Med30 – Mediator of RNA polymerase II transcription subunit 30 in Mus musculus [Q9CQI9]

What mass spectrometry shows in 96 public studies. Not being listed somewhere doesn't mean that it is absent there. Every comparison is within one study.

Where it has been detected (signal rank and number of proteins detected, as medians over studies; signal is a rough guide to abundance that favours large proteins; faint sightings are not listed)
• spinal cord stem cell cultures	rank 1600 of 7700 (1 study)
• immortalized macrophages	rank 1400 of 4900 (1 study)
• alveolar macrophages	rank 1700 of 4000 (1 study)
• astrocytes	rank 2200 of 6200 (1 study)
• pancreatic cancer organoids	rank 2100 of 5100 (1 study)
• oocytes and preimplantation embryos	rank 1500 of 2600 (1 study)
• MII oocytes	rank 2300 of 5200 (2 studies, 1900 to 2600)
• microglia	rank 2600 of 6700 (4 studies, 2400 to 4500)
• late 1-cell embryo	rank 2600 of 5200 (2 studies, 2400 to 2800)
• mast cells	rank 3000 of 6600 (1 study)
• hepatoma cells	rank 3500 of 8600 (1 study)
• pancreatic cancer cells	rank 3200 of 7100 (1 study)
• C2C12 myotubes	rank 3000 of 5300 (2 studies, 2200 to 3800)
• CLU177 cells	rank 2700 of 4100 (1 study)
• Hoxb8 progenitor cells	rank 2900 of 4800 (1 study)
• intestine	rank 3900 of 7800 (2 studies, 2800 to 5000)
• spermatocytes	rank 3700 of 7000 (1 study)
• cortical neurons	rank 4100 of 8600 (1 study)
• hippocampal neurons	rank 4000 of 8000 (1 study)
• late 2-cell embryo	rank 3300 of 5200 (2 studies, 2900 to 3600)
• liver	rank 3600 of 6400 (4 studies, 1700 to 6900)
• retina	rank 3800 of 6800 (2 studies, 3600 to 4000)
• embryonic stem cells	rank 3800 of 6800 (7 studies, 3000 to 4900)
• CD8+ T cells	rank 3900 of 7100 (5 studies, 3300 to 4600)
• neuroblastoma tumor	rank 4200 of 8200 (2 studies, 3900 to 4500)
• brain	rank 4300 of 7800 (3 studies, 4100 to 6400)
• thymus	rank 4300 of 7900 (2 studies, 4000 to 4600)
• testis	rank 4400 of 8400 (3 studies, 4300 to 7200)
• cytotoxic T cells	rank 4000 of 6800 (3 studies, 1800 to 4300)
• cerebral cortex	rank 3900 of 6300 (1 study)
• Th17 cells	rank 3800 of 6000 (1 study)
• peritoneal macrophages	rank 4100 of 6800 (1 study)
• embryonic fibroblasts	rank 4000 of 6700 (6 studies, 2600 to 5900)
• bone marrow-derived macrophages	rank 4500 of 8000 (2 studies, 4300 to 4700)
• lymph node T cells	rank 4200 of 7000 (1 study)
• mIMCD3 cells	rank 3800 of 5500 (1 study)
• lung	rank 4700 of 8400 (3 studies, 3700 to 4800)
• BV-2 cells	rank 4600 of 8100 (1 study)
• spleen	rank 4700 of 8200 (4 studies, 4100 to 5800)
• hematopoietic progenitor cells	rank 4200 of 6600 (1 study)
• B cells	rank 4500 of 7500 (1 study)
• round spermatids	rank 4400 of 7000 (1 study)
• lung fibroblasts	rank 4400 of 7100 (1 study)
• NIH-3T3 cells	rank 4500 of 6800 (2 studies, 4300 to 4700)
• CD4+ T cells	rank 4600 of 7100 (5 studies, 4200 to 4900)
• cerebellum	rank 4600 of 6800 (2 studies, 4400 to 4800)
• fibroblasts	rank 5000 of 7900 (1 study)
• kidney	rank 5100 of 8200 (3 studies, 3700 to 6300)
• pancreatic islets	rank 4800 of 7200 (2 studies, 4100 to 5500)
• glomeruli	rank 5600 of 9700 (1 study)
• B16-F10 cells	rank 4900 of 7400 (1 study)
• Hepa 1-6 cells	rank 5100 of 7800 (1 study)
• somites	rank 5200 of 7500 (1 study)
• colon	rank 5800 of 9400 (2 studies, 5500 to 6200)
• pancreas	rank 5400 of 7900 (1 study)
• blood progenitor cells	rank 5700 of 8300 (1 study)

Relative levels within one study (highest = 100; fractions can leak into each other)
• MII oocytes 100, late 1-cell embryo 66, late 2-cell embryo 47, blastocyst 38, down to 8-cell embryo 23
• microglia 100, BV-2 cells 22
• fractions of neural stem cells: nucleus 100, whole 59, cytosol 48

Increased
• activated vs naive [primary B cells from mouse lymph nodes]: 1.9x (n=3)
• anti-CD40 + IL-4 (40 h) vs naive [B cells purified from lymph nodes of adult C57BL/6 mice]: 2x (n=3)
• anti-IgM + anti-CD40 (40 h) vs naive [B cells purified from lymph nodes of adult C57BL/6 mice]: 2.1x (n=3)
• anti-IgM + anti-CD40 + IL-4 (40 h) vs naive [B cells purified from lymph nodes of adult C57BL/6 mice]: 2.6x (n=3)
• anti-IgM + IL-4 (40 h) vs naive [B cells purified from lymph nodes of adult C57BL/6 mice]: 2.3x (n=3)
• Ybx1 shRNA knockdown vs non-targeting shRNA [mouse Ba/F3 pro-B cells expressing JAK2 V617F]: 1.6x (n=4)
• CD3/CD28 activation for 24 h vs non-stimulated, empty vector [primary CD4+ T cells from mice transduced with an empty vector]: 1.6x (n=4)
• CYLD-deficient vs wild-type, day 3 of reprogramming [mouse embryonic fibroblasts and early iPSC colonies during reprogramming with Yamanaka factors]: 2.6x (n=3)
• wild-type Citrobacter rodentium infection vs uninfected [intestinal epithelial cells isolated from the colon of mice]: 1.4x (n=2)

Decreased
• anti-CD40 (40 h) vs naive [B cells purified from lymph nodes of adult C57BL/6 mice]: 4.8x (n=3)
• 4 weeks vs 1 week of age [brain of C57BL/6J mice]: 3.9x (n=9)
• 4 weeks vs 1 week of age [kidney of C57BL/6J mice]: 1.9x (n=10)
• 450 mOsm/l medium vs 350 mOsm/l control, both at 37 °C [quiescent primary lung fibroblasts from mice, grown to confluence in culture]: 1.5x (n=2)
• 32 °C vs 37 °C, both in 350 mOsm/l medium [quiescent primary lung fibroblasts from mice, grown to confluence in culture]: 1.4x (n=2)
• postnatal day 15 vs day 10 [oocytes isolated from mouse ovaries]: 1.9x (n=6)
• 24 h 2D culture of primary hepatocytes vs whole liver [primary hepatocytes isolated from liver of adult male C57BL/6NTac mice and 2D-cultured vs liver of adult male C57BL/6NTac mice]: 2.8x (n=8)
• round spermatids vs late diplotene spermatocytes [sorted male germ cells from mouse testis]: 1.6x (n=3)
• zygotene vs leptotene spermatocytes [sorted male germ cells from mouse testis]: 1.6x (n=3)
• fluvastatin pre-treatment vs none, both LPS + IL-4 in normal medium [splenic B cells from adult C57BL/6J mice]: 1.6x (n=4)

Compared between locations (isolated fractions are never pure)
• nucleus vs whole cell input [mouse neural stem cells]: 1.6x higher (n=4)
• nucleus vs cytosol [mouse neural stem cells]: 1.9x higher (n=4)